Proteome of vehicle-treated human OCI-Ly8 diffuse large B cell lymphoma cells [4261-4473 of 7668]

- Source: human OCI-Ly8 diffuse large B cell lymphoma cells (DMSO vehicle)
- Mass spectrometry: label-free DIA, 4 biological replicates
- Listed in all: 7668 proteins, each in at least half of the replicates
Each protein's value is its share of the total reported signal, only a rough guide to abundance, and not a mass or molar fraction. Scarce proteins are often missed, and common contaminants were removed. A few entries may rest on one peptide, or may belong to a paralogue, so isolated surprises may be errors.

gene name,accession,protein,amount (ppm),found in
GNPDA2,Q8TDQ7,Glucosamine-6-phosphate deaminase 2,13,4/4
MFAP3/MFAP3L,P55082,Microfibril-associated glycoprotein 3,13,2/4
BRD8,Q9H0E9,Bromodomain-containing protein 8,13,4/4
GOLGA2,Q08379,Golgin subfamily A member 2,13,4/4
DGKE,P52429,Diacylglycerol kinase epsilon,13,4/4
TNFRSF10A,O00220,Tumor necrosis factor receptor superfamily member 10A,13,4/4
RNF31,Q96EP0,E3 ubiquitin-protein ligase RNF31,13,4/4
DDA1,Q9BW61,DET1- and DDB1-associated protein 1,13,4/4
GSN,P06396,Gelsolin,13,4/4
HERC1,Q15751,Probable E3 ubiquitin-protein ligase HERC1,13,4/4
ADAM19,Q9H013,Disintegrin and metalloproteinase domain-containing protein 19,13,4/4
TAF9/TAF9B,Q16594,Transcription initiation factor TFIID subunit 9,13,4/4
CNOT4,O95628,CCR4-NOT transcription complex subunit 4,13,4/4
FOXK2,Q01167,Forkhead box protein K2,13,4/4
PRMT7,Q9NVM4,Protein arginine N-methyltransferase 7,13,4/4
PI4KA,P42356,Phosphatidylinositol 4-kinase alpha,13,4/4
RFT1,Q96AA3,Man(5)GlcNAc(2)-PP-dolichol translocation protein RFT1,13,4/4
NCOR1,O75376,Nuclear receptor corepressor 1,13,4/4
AGAP3,Q96P47,"Arf-GAP with GTPase, ANK repeat and PH domain-containing protein 3",13,4/4
GOLT1B,Q9Y3E0,Vesicle transport protein GOT1B,13,4/4
PAK1,Q13153,Serine/threonine-protein kinase PAK 1,13,4/4
DNMT3A,Q9Y6K1,DNA (cytosine-5)-methyltransferase 3A,13,4/4
PGK2,P07205,Phosphoglycerate kinase 2,13,3/4
RIOK3,O14730,Serine/threonine-protein kinase RIO3,13,4/4
NFATC3,Q12968,"Nuclear factor of activated T-cells, cytoplasmic 3",13,4/4
CDK8/CDK19,P49336,Cyclin-dependent kinase 8,13,4/4
CYB561D2,O14569,Transmembrane reductase CYB561D2,13,4/4
PDSS1,Q5T2R2,All trans-polyprenyl-diphosphate synthase PDSS1,13,4/4
NCSTN,Q92542,Nicastrin,12,4/4
ZNF593,O00488,Zinc finger protein 593,12,4/4
PALD1,Q9ULE6,Paladin,12,4/4
TIMM17B,O60830,Mitochondrial import inner membrane translocase subunit Tim17-B,12,4/4
SMARCD1,Q96GM5,SWI/SNF-related matrix-associated actin-dependent regulator of chromatin subfamily D member 1,12,4/4
PRPF38B,Q5VTL8,Pre-mRNA-splicing factor 38B,12,4/4
RELT,Q969Z4,Tumor necrosis factor receptor superfamily member 19L,12,4/4
EMC3,Q9P0I2,ER membrane protein complex subunit 3,12,4/4
NDUFA5,Q16718,NADH dehydrogenase [ubiquinone] 1 alpha subcomplex subunit 5,12,4/4
CEP97,Q8IW35,Centrosomal protein of 97 kDa,12,4/4
TTYH3,Q9C0H2,Protein tweety homolog 3,12,4/4
CRYBG3,Q68DQ2,Very large A-kinase anchor protein,12,4/4
BCL11A,Q9H165,BCL11 transcription factor A,12,4/4
ATPAF1,Q5TC12,ATP synthase mitochondrial F1 complex assembly factor 1,12,4/4
PRKACB,P22694,cAMP-dependent protein kinase catalytic subunit beta,12,4/4
CD180,Q99467,CD180 antigen,12,4/4
SLC1A3,P43003,Excitatory amino acid transporter 1,12,2/4
ZBED1,O96006,E3 SUMO-protein ligase ZBED1,12,4/4
CCNH,P51946,Cyclin-H,12,4/4
MAP2K7,O14733,Dual specificity mitogen-activated protein kinase kinase 7,12,4/4
TAX1BP3,O14907,Tax1-binding protein 3,12,4/4
ATP6AP2,O75787,Renin receptor,12,4/4
RPAP1,Q9BWH6,RNA polymerase II-associated protein 1,12,4/4
ALDH1L1,O75891,Cytosolic 10-formyltetrahydrofolate dehydrogenase,12,3/4
RNF25,Q96BH1,E3 ubiquitin-protein ligase RNF25,12,4/4
CHD3,Q12873,Chromodomain-helicase-DNA-binding protein 3,12,4/4
SLC35A3,Q9Y2D2,UDP-N-acetylglucosamine transporter,12,4/4
ACSL5,Q9ULC5,Long-chain-fatty-acid--CoA ligase 5,12,4/4
POLR2M,P0CAP2,DNA-directed RNA polymerase II subunit GRINL1A,12,4/4
POLG,P54098,DNA polymerase subunit gamma-1,12,4/4
CLCN3,P51790,H(+)/Cl(-) exchange transporter 3,12,4/4
PTPRA/PTPRE,P18433,Receptor-type tyrosine-protein phosphatase alpha,12,4/4
SGPL1,O95470,Sphingosine-1-phosphate lyase 1,12,4/4
XRN1,Q8IZH2,5'-3' exoribonuclease 1,12,4/4
PRORP,O15091,Mitochondrial ribonuclease P catalytic subunit,12,4/4
COG7,P83436,Conserved oligomeric Golgi complex subunit 7,12,4/4
HMGCR,P04035,3-hydroxy-3-methylglutaryl-coenzyme A reductase,12,4/4
MCRIP2,Q9BUT9,MAPK regulated corepressor interacting protein 2,12,4/4
MIOS,Q9NXC5,GATOR2 complex protein MIOS,12,4/4
BECN1,Q14457,Beclin-1,12,4/4
DAG1,Q14118,Dystroglycan 1,12,4/4
SLC44A1,Q8WWI5,Choline transporter-like protein 1,12,4/4
FADS1,O60427,Acyl-CoA (8-3)-desaturase,12,4/4
PIK3C2A,O00443,Phosphatidylinositol 4-phosphate 3-kinase C2 domain-containing subunit alpha,12,4/4
ETHE1,O95571,"Persulfide dioxygenase ETHE1, mitochondrial",12,4/4
GUSB,P08236,Beta-glucuronidase,12,4/4
EGLN1,Q9GZT9,Egl nine homolog 1,12,4/4
MRPS10,P82664,Small ribosomal subunit protein uS10m,12,4/4
DHRS4,Q9BTZ2,Dehydrogenase/reductase SDR family member 4,12,4/4
BRD3,Q15059,Bromodomain-containing protein 3,12,4/4
PROSER1,Q86XN7,Proline and serine-rich protein 1,12,4/4
MOSPD2,Q8NHP6,Motile sperm domain-containing protein 2,12,4/4
USP25,Q9UHP3,Ubiquitin carboxyl-terminal hydrolase 25,12,4/4
PHKA2,P46019,"Phosphorylase b kinase regulatory subunit alpha, liver isoform",12,4/4
C9orf40,Q8IXQ3,Uncharacterized protein C9orf40,12,4/4
LIPE,Q05469,Hormone-sensitive lipase,12,4/4
UBAC2,Q8NBM4,Ubiquitin-associated domain-containing protein 2,12,4/4
MON1B,Q7L1V2,Vacuolar fusion protein MON1 homolog B,12,4/4
ATP11C,Q8NB49,Phospholipid-transporting ATPase IG,12,4/4
GPR183,P32249,G-protein coupled receptor 183,12,4/4
BANK1,Q8NDB2,B-cell scaffold protein with ankyrin repeats,12,4/4
DHTKD1,Q96HY7,2-oxoadipate dehydrogenase complex component E1,12,4/4
MTRES1,Q9P0P8,Mitochondrial transcription rescue factor 1,12,4/4
BLTP3A,Q6BDS2,Bridge-like lipid transfer protein family member 3A,12,4/4
F8A1,P23610,40-kDa huntingtin-associated protein,12,4/4
MED30,Q96HR3,Mediator of RNA polymerase II transcription subunit 30,12,4/4
GUF1,Q8N442,"Translation factor GUF1, mitochondrial",12,4/4
ANKLE2,Q86XL3,Ankyrin repeat and LEM domain-containing protein 2,12,4/4
FCGR2B,P31994,Low affinity immunoglobulin gamma Fc region receptor II-b,12,4/4
RHOT1,Q8IXI2,Mitochondrial Rho GTPase 1,12,4/4
CYTH1/CYTH3/CYTH2,Q15438,Cytohesin-1,12,4/4
RRAGC/RRAGD,Q9HB90,Ras-related GTP-binding protein C,12,4/4
MRPL10,Q7Z7H8,Large ribosomal subunit protein uL10m,12,4/4
SPINDOC,Q9BUA3,Spindlin interactor and repressor of chromatin-binding protein,12,4/4
RETREG3,Q86VR2,Reticulophagy regulator 3,12,4/4
NSMCE1,Q8WV22,Non-structural maintenance of chromosomes element 1 homolog,12,4/4
CHAF1A,Q13111,Chromatin assembly factor 1 subunit A,12,4/4
MED13,Q9UHV7,Mediator of RNA polymerase II transcription subunit 13,12,4/4
CNOT8,Q9UFF9,CCR4-NOT transcription complex subunit 8,12,4/4
N4BP1,O75113,NEDD4-binding protein 1,12,4/4
ZC2HC1A,Q96GY0,Zinc finger C2HC domain-containing protein 1A,12,4/4
TSPAN14,Q8NG11,Tetraspanin-14,12,4/4
ADGRE5/ADGRE2,P48960,Adhesion G protein-coupled receptor E5,12,4/4
TRIM59,Q8IWR1,Tripartite motif-containing protein 59,12,4/4
WDR89,Q96FK6,WD repeat-containing protein 89,12,4/4
PHF23,Q9BUL5,PHD finger protein 23,12,4/4
ENPP4,Q9Y6X5,Bis(5'-adenosyl)-triphosphatase ENPP4,12,4/4
PRKAG1,P54619,5'-AMP-activated protein kinase subunit gamma-1,12,4/4
EPM2AIP1,Q7L775,EPM2A-interacting protein 1,12,4/4
TFDP1,Q14186,Transcription factor Dp-1,12,4/4
TRIM4,Q9C037,E3 ubiquitin-protein ligase TRIM4,12,4/4
SYS1,Q8N2H4,Protein SYS1 homolog,12,4/4
DYNLRB1/DYNLRB2,Q9NP97,Dynein light chain roadblock-type 1,12,4/4
GPAT3,Q53EU6,Glycerol-3-phosphate acyltransferase 3,12,3/4
ACAP1,Q15027,"Arf-GAP with coiled-coil, ANK repeat and PH domain-containing protein 1",12,4/4
MCM3AP,O60318,Germinal-center associated nuclear protein,12,4/4
TTC5,Q8N0Z6,Tetratricopeptide repeat protein 5,12,4/4
HPCAL1,P37235,Hippocalcin-like protein 1,12,4/4
RBKS,Q9H477,Ribokinase,12,4/4
MRM2,Q9UI43,"rRNA methyltransferase 2, mitochondrial",12,4/4
CSNK1E,P49674,Casein kinase I isoform epsilon,12,4/4
ARRB2,P32121,Beta-arrestin-2,12,4/4
SLC25A33,Q9BSK2,Solute carrier family 25 member 33,12,4/4
BUB1B,O60566,Mitotic checkpoint serine/threonine-protein kinase BUB1 beta,12,4/4
CTNNA1,P35221,Catenin alpha-1,12,4/4
ARAF/BRAF,P10398,Serine/threonine-protein kinase A-Raf,12,4/4
NPTN,Q9Y639,Neuroplastin,12,4/4
GOLGA5,Q8TBA6,Golgin subfamily A member 5,12,4/4
PLD4,Q96BZ4,5'-3' exonuclease PLD4,12,4/4
ZNF281,Q9Y2X9,Zinc finger protein 281,12,4/4
NUDT4B/NUDT4,A0A024RBG1,Diphosphoinositol polyphosphate phosphohydrolase NUDT4B,12,4/4
AP5Z1,O43299,AP-5 complex subunit zeta-1,12,4/4
SNX8,Q9Y5X2,Sorting nexin-8,12,4/4
GGA3,Q9NZ52,ADP-ribosylation factor-binding protein GGA3,12,4/4
CIR1,Q86X95,Corepressor interacting with RBPJ 1,12,4/4
NSMCE4A,Q9NXX6,Non-structural maintenance of chromosomes element 4 homolog A,12,4/4
CCDC9,Q9Y3X0,Coiled-coil domain-containing protein 9,12,4/4
NACA4P,Q9BZK3,Putative nascent polypeptide-associated complex subunit alpha-like protein,12,4/4
HSPA2,P54652,Heat shock-related 70 kDa protein 2,12,4/4
NELFE,P18615,Negative elongation factor E,12,4/4
RANBP9,Q96S59,Ran-binding protein 9,12,4/4
ARHGAP18,Q8N392,Rho GTPase-activating protein 18,12,4/4
MED24,O75448,Mediator of RNA polymerase II transcription subunit 24,12,4/4
ICAM1,P05362,Intercellular adhesion molecule 1,12,4/4
WDR73,Q6P4I2,Integrator complex assembly factor WDR73,12,4/4
CYP26A1,O43174,Cytochrome P450 26A1,12,4/4
TENT4B,Q8NDF8,Terminal nucleotidyltransferase 4B,12,4/4
RB1CC1,Q8TDY2,RB1-inducible coiled-coil protein 1,12,4/4
USP3,Q9Y6I4,Ubiquitin carboxyl-terminal hydrolase 3,12,4/4
CNOT2,Q9NZN8,CCR4-NOT transcription complex subunit 2,12,4/4
COA1,Q9GZY4,Cytochrome c oxidase assembly factor 1 homolog,12,4/4
C4A/C4B,P0C0L4,Complement C4-A,12,4/4
TOR1B,O14657,Torsin-1B,12,4/4
FCHSD2,O94868,F-BAR and double SH3 domains protein 2,12,4/4
SNX4,O95219,Sorting nexin-4,12,4/4
THADA,Q6YHU6,tRNA (32-2'-O)-methyltransferase regulator THADA,12,4/4
TUSC2,O75896,Tumor suppressor candidate 2,12,4/4
NDUFS8,O00217,"NADH dehydrogenase [ubiquinone] iron-sulfur protein 8, mitochondrial",12,4/4
CTSH,P09668,Pro-cathepsin H,12,4/4
PCM1,Q15154,Pericentriolar material 1 protein,12,4/4
SYF2,O95926,Pre-mRNA-splicing factor SYF2,12,4/4
LRRC8A,Q8IWT6,Volume-regulated anion channel subunit LRRC8A,12,4/4
PTPRCAP,Q14761,Protein tyrosine phosphatase receptor type C-associated protein,11,4/4
ZNF428,Q96B54,Zinc finger protein 428,11,4/4
BPGM,P07738,Bisphosphoglycerate mutase,11,4/4
SLC35F2,Q8IXU6,Solute carrier family 35 member F2,11,4/4
COQ6,Q9Y2Z9,"Ubiquinone biosynthesis monooxygenase COQ6, mitochondrial",11,4/4
MED4,Q9NPJ6,Mediator of RNA polymerase II transcription subunit 4,11,4/4
CFDP1,Q9UEE9,Craniofacial development protein 1,11,4/4
CRTC3,Q6UUV7,CREB-regulated transcription coactivator 3,11,4/4
STAM2,O75886,Signal transducing adapter molecule 2,11,4/4
ATP11A,P98196,Phospholipid-transporting ATPase IH,11,4/4
FYTTD1,Q96QD9,UAP56-interacting factor,11,4/4
TRMT13,Q9NUP7,tRNA:m(4)X modification enzyme TRM13 homolog,11,4/4
LPIN1,Q14693,Phosphatidate phosphatase LPIN1,11,4/4
CXXC1,Q9P0U4,CXXC-type zinc finger protein 1,11,4/4
IBA57,Q5T440,"Iron-sulfur cluster assembly factor IBA57, mitochondrial",11,4/4
PIP4K2B,P78356,Phosphatidylinositol 5-phosphate 4-kinase type-2 beta,11,4/4
UBE4B,O95155,Ubiquitin conjugation factor E4 B,11,4/4
ACTC1/ACTG2,P68032,"Actin, alpha cardiac muscle 1",11,3/4
TRIM41,Q8WV44,E3 ubiquitin-protein ligase TRIM41,11,4/4
TSC22D4,Q9Y3Q8,TSC22 domain family protein 4,11,4/4
ZNF318,Q5VUA4,Zinc finger protein 318,11,4/4
TMEM185B/TMEM185A,Q9H7F4,Transmembrane protein 185B,11,4/4
DPH2,Q9BQC3,2-(3-amino-3-carboxypropyl)histidine synthase subunit 2,11,4/4
ASCC2,Q9H1I8,Activating signal cointegrator 1 complex subunit 2,11,4/4
WDR91,A4D1P6,WD repeat-containing protein 91,11,4/4
TIMELESS,Q9UNS1,Protein timeless homolog,11,4/4
CNPY4,Q8N129,Protein canopy homolog 4,11,4/4
TMUB1,Q9BVT8,Transmembrane and ubiquitin-like domain-containing protein 1,11,4/4
TLK1,Q9UKI8,Serine/threonine-protein kinase tousled-like 1,11,4/4
KCT2,Q8NC54,Keratinocyte-associated transmembrane protein 2,11,4/4
USP28,Q96RU2,Ubiquitin carboxyl-terminal hydrolase 28,11,4/4
ARFGEF2,Q9Y6D5,Brefeldin A-inhibited guanine nucleotide-exchange protein 2,11,4/4
NAP1L5,Q96NT1,Nucleosome assembly protein 1-like 5,11,4/4
UXS1,Q8NBZ7,UDP-glucuronic acid decarboxylase 1,11,4/4
PCYOX1,Q9UHG3,Prenylcysteine oxidase 1,11,4/4
TBP/TBPL2,P20226,TATA-box-binding protein,11,4/4
DUSP12,Q9UNI6,Dual specificity protein phosphatase 12,11,4/4
RELB,Q01201,Transcription factor RelB,11,4/4
NAA35,Q5VZE5,"N-alpha-acetyltransferase 35, NatC auxiliary subunit",11,4/4
QSOX2,Q6ZRP7,Sulfhydryl oxidase 2,11,4/4
TYW1,Q9NV66,S-adenosyl-L-methionine-dependent tRNA 4-demethylwyosine synthase TYW1,11,4/4
FIRRM,Q9NSG2,FIGNL1-interacting regulator of recombination and mitosis,11,4/4
KBTBD2,Q8IY47,Kelch repeat and BTB domain-containing protein 2,11,4/4